MRPL40 Uncharacterized protein, Gallus gallus [A0A3Q2UBI9]

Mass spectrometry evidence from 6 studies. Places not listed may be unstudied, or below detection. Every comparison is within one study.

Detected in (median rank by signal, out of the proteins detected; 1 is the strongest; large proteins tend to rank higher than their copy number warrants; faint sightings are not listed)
liver: no. 700 of 5300 (1 study)
midbrain: no. 1200 of 5800 (1 study)
chondrogenic micromass culture: no. 1500 of 5900 (1 study)
bursa of Fabricius (Gallus gallus with Reticuloendotheliosis virus): no. 1800 of 5600 (1 study)
brain: no. 2700 of 6300 (1 study)

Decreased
chondrogenic micromass cultures from chicken embryonic limb bud chondroprogenitor cells | day 6 vs day 1 of chondrogenic culture | 2× (n=3)

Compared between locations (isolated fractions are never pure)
Gallus gallus embryo cells | migrasomes (trypsin) vs cell body | 1.5× higher (n=2)